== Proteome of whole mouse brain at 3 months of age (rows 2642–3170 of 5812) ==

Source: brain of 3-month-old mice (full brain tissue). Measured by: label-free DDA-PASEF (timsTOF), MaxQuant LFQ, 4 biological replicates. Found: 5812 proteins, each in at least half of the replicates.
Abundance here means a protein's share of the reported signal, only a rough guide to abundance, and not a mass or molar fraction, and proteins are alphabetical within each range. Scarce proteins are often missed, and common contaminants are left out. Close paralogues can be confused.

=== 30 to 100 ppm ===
* 2310061I04Rik
* Aaas
* Aatk
* Abcb9
* Abhd11
* Abhd14b
* Abhd17b
* Abhd3
* Abl2
* Ablim1
* Acads
* Acbd3
* Acin1
* Acox1
* Actl6b
* Adam10
* Adcy2
* Adgrb1
* Adprs
* Afdn
* Agfg2
* Agpat4
* Ahdc1
* Ahnak
* Akap10
* Akt1s1
* Akt3
* Aldh3b1
* Alg5
* Anxa2
* Anxa3
* Ap3m1
* Apba2
* Araf
* Arfgap2
* Arfgef2
* Arhgap21
* Arhgap39
* Arhgap5
* Arhgef1
* Arhgef11
* Arhgef33
* Arih1
* Arl2
* Arl6
* Armc8
* Arsa
* Arsb
* Asph
* Aspscr1
* Ate1
* Atg2b
* Atg4b
* Atg5
* Atp2c1
* Atxn2
* Babam2
* Bag4
* Bcap29
* Bcat2
* Brinp1
* Bzw1
* C2cd5
* Cacna1a
* Cacna1e
* Camlg
* Camta2
* Cars2
* Ccdc177
* Ccdc47
* Ccdc92
* Ccdc93
* Ccm2
* Ccz1
* Cd38
* Cda
* Cdc42bpa
* Cdc5l
* Cdc73
* Cdk17
* Cdkn1b
* Cds1
* Cert1
* Cetn2
* Chd4
* Chm
* Chmp3
* Chn2
* Chtop
* Cirbp
* Clasp1
* Clip3
* Clmn
* Clvs1
* Cntnap4
* Commd5
* Commd6
* Commd9
* Cops7b
* Cops9
* Coq5
* Cpeb4
* Cpne4
* Cpne7
* Cpox
* Cpsf7
* Cpt1c
* Cr1l
* Cracdl
* Cryl1
* Cryzl1
* Ctnna1
* Cul4b
* Cx3cl1
* Czib
* Daam1
* Dag1
* Dcaf7
* Dctn5
* Ddi2
* Ddrgk1
* Ddx3y
* Ddx42
* Ddx46
* Degs1
* Dgkg
* Dgki
* Dhdh
* Dhrs7b
* Diaph1
* Dmac2l
* Dmwd
* Dnajb2
* Dock3
* Dock4
* Drg1
* Dtx3
* Dus3l
* Ecpas
* Ecsit
* Edc4
* Edil3
* Egfr
* Ehd4
* Eif2b1
* Eif2b4
* Eif3j1/Eif3j2
* Eif3k
* Elavl2
* Elavl3
* Elavl4
* Elmo1
* Elp1
* Elp2
* Emb
* Emc10
* Emc4
* Emc7
* Emc8
* Emd
* Eml4
* Endog
* Entpd2
* Eny2
* Epb41
* Erlin1
* Ero1a
* Etf1
* Evi2a
* Evl
* Exoc1
* Exoc3
* Exoc5
* Exoc6
* Exoc6b
* Extl2
* F3
* F8a1
* Fam114a2
* Fam171a2
* Fam234b
* Fbxo3
* Fbxo7
* Fgf1
* Fhl2
* Fn1
* Fn3k
* Fnta
* Folh1
* Foxk1
* Frrs1l
* Fry
* Fto
* Gabra3
* Gabrb1
* Gatad2b
* Gbe1
* Gcc2
* Gfra2
* Ggact
* Gipc1
* Glb1
* Glra1
* Gng5
* Golph3
* Gprc5b
* Gprin3
* Gpsm1
* Gpt2
* Gria4
* Grin1
* Grm7
* Grn
* Grsf1
* Gsdme
* Gtf2i
* Gys1
* H1-5
* Haghl
* Hap1
* Hdac11
* Hdac2
* Herc2
* Hid1
* Hnmt
* Hnrnph3
* Htatsf1
* Iah1
* Ide
* Igbp1
* Igsf21
* Ilk
* Inpp5j
* Inpp5k
* Ipo4
* Itgav
* Itgb8
* Itm2b
* Jam2
* Jam3
* Kalrn
* Kcmf1
* Kcnk1
* Kdsr
* Kiaa1549
* Kif3a
* Kifap3
* Kndc1
* Kpna2
* Kras
* Ksr1
* Ktn1
* Kyat3
* Lactb
* Lactb2
* Lamtor1
* Lars2
* Lcp1
* Letmd1
* Lgi2
* Lhfpl4
* Lhpp
* Lmbrd2
* Lmtk2
* Lmtk3
* Lpgat1
* Lrrc40
* Lrrc4b
* Lrrc7
* Lsm3
* Lsm7
* Lyrm4
* Man2c1
* Map2k6
* Map2k7
* Map3k4
* Mark3
* Matk
* Mavs
* Mecp2
* Mettl26
* Mical3
* Micu3
* Mid1ip1
* Miga2
* Mlst8
* Mlycd
* Mmgt1
* Mocs3
* Mogs
* Mrpl10
* Mrpl44
* Mrps2
* Mrps27
* Mrps35
* Msi2
* Mtfp1
* Mtmr9
* Mvb12b
* Mybbp1a
* Mydgf
* Myg1
* Myo1d
* Naa15
* Naa50
* Nagk
* Nanp
* Nav1
* Nck2
* Ncln
* Nherf2
* Niban2
* Nisch
* Nlgn2
* Nme3
* Nmt2
* Nqo1
* Nrdc
* Nrip2
* Nrn1
* Nrxn2
* Nsdhl
* Nt5c3a
* Nudcd2
* Numbl
* Nup133
* Nup188
* Nup85
* Nup93
* Osbpl2
* Oxsm
* Oxsr1
* Pabpn1
* Pakap
* Parp9
* Pcnp
* Pde12
* Pdp1
* Pdxdc1
* Pelp1
* Pfdn1
* Pgbd5
* Pgs1
* Phkb
* Pik3c3
* Pip5k1a
* Pitpnb
* Plcg1
* Plrg1
* Plxna2
* Plxnb2
* Pmm2
* Pomgnt2
* Ppfia2
* Ppil1
* Ppox
* Ppp1r11
* Ppp1r13b
* Ppp2r2d
* Ppp2r5b
* Ppp4c
* Ppp6r3
* Pptc7
* Preb
* Prkag1
* Prkra
* Prpf8
* Prph
* Prps2
* Prr36
* Prrc2c
* Prrt1
* Psme1
* Psme2
* Psme3
* Ptbp1
* Ptpn1
* Ptpn23
* Ptprb
* Ptprf
* Ptprt
* Q91V76 Ester hydrolase C11orf54 homolog
* Q9CWU4 UPF0690 protein C1orf52 homolog
* Qars1
* Rab12
* Rab15
* Rab30
* Rab9b
* Rabgap1
* Rabggtb
* Rabif
* Rae1
* Ralbp1
* Ranbp3
* Ranbp9
* Rasgrp2
* Rbbp7
* Rbm42
* Rcc2
* Rdh11
* Reep2
* Retreg3
* Rgs10
* Rgs14
* Rhot2
* Rims3
* Rin1
* Rlbp1
* Rmc1
* Rmnd1
* Rnps1
* Robo2
* Rpl34
* Rps6ka1
* Rraga
* Rras
* Rras2
* RtcA
* Ruvbl2
* Sart3
* Scg3
* Scn1a
* Sco1
* Scyl2
* Sdf2
* Sec16a
* Sec61a1
* Seh1l
* Sel1l
* Selenot
* Sema4a
* Sephs1
* Serpinb9
* Setd3
* Sf3a3
* Sf3b1
* Sh3glb1
* Sh3kbp1
* Shc3
* Shisa4
* Shisa6
* Slc12a9
* Slc20a1
* Slc25a10
* Slc25a20
* Slc25a42
* Slc25a44
* Slc27a1
* Slc4a7
* Slc6a3
* Slc6a7
* Sltm
* Smap2
* Smarcb1
* Smc1a
* Smim1
* Smpd3
* Snrpb/Snrpn
* Snx16
* Sorbs2
* Sorl1
* Spast
* Spcs2
* Spire1
* Spon1
* Srp54
* Srp68
* Srp9
* Srpk2
* Srprb
* Srrt
* Srsf10
* Ssbp1
* Stambp
* Stard10
* Stk38l
* Strbp
* Strip1
* Stx6
* Stxbp3
* Stxbp6
* Tacc1
* Taco1
* Tbcel
* Tbrg4
* Tcerg1
* Tesc
* Tfrc
* Thrap3
* Tiam1
* Tm9sf4
* Tmem178b
* Tmem43
* Tmem9b
* Tmt1a
* Tnik
* Tns3
* Trappc8
* Trappc9
* Tsc1
* Tsc2
* Tspan9
* Ttc9b
* Ttll12
* Txnrd2
* Uap1l1
* Ube2f/Ube2fb
* Ube3c
* Ube4a
* Ube4b
* Ubr1
* Ufd1
* Ugt8
* Ulk3
* Uqcc1
* Usp24
* Vps33a
* Vps37b
* Vps39
* Vps4b
* Vti1a
* Vwa8
* Washc4
* Wbp11
* Wdr44
* Wnk2
* Zbtb8os
* Zyg11b
* Zzef1